## PF3D7_1100800 Pfmc-2TM Maurer's cleft two transmembrane protein in Plasmodium falciparum

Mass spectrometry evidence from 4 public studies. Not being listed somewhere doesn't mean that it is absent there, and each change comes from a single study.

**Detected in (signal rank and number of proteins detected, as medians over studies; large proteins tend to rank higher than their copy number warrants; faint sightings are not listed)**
  cultured cells (Plasmodium falciparum with Homo sapiens)	no. 1500 of 2500 (1 study)
  gametocytes	no. 2100 of 4300 (1 study)
  cultured cells	no. 2200 of 3700 (1 study)
  asexual blood stage (Plasmodium falciparum with Homo sapiens)	no. 2900 of 5900 (1 study)

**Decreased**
  DPL deletion vs wild type, day 6 [Plasmodium falciparum IGP2 gametocytes in cultured human red blood cells]: 3.6-fold (n=4)
  DPL deletion vs wild type, day 9 [Plasmodium falciparum IGP2 gametocytes in cultured human red blood cells]: 2.7-fold (n=4)
  DPL deletion vs wild type, day 12 [Plasmodium falciparum IGP2 gametocytes in cultured human red blood cells]: 3.5-fold (n=4)